# Thalassiosira pseudonana THAPSDRAFT_25159, Uncharacterized protein

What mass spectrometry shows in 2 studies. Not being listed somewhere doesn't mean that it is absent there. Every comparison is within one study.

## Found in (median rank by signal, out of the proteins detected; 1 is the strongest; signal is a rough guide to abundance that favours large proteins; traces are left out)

- cultured cells  no. 2200 of 5300 (2 studies, 1900 to 2500)

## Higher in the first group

- Thalassiosira pseudonana CCMP1335 cell cultures grown in pH-stat; high pCO2 low pH vs low pCO2 low pH: 2x (n=4)
- Thalassiosira pseudonana CCMP1335 cell cultures grown in pH-stat; high pCO2 low pH vs low pCO2 high pH: 1.9x (n=4)